**Bos taurus SLC7A4 – Solute carrier family 7 member 4 [E1BCI3]**

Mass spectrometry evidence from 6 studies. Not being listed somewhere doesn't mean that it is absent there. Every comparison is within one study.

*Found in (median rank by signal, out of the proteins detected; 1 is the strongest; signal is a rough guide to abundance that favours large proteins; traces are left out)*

  sour cream (microbial community with Bos taurus) — rank 220 of 400 (1 study)
  milk somatic cells — rank 440 of 1500 (1 study)
  milk (Bos mutus with Bos taurus) — rank 250 of 410 (1 study)
  milk — rank 280 of 410 (1 study)
  blastocyst — rank 1300 of 2000 (1 study)

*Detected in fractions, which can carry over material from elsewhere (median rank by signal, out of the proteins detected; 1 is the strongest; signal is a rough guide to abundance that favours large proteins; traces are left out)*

  milk, extracellular vesicles — rank 71 of 500 (1 study)
  seminal plasma, extracellular vesicles — rank 460 of 1800 (1 study)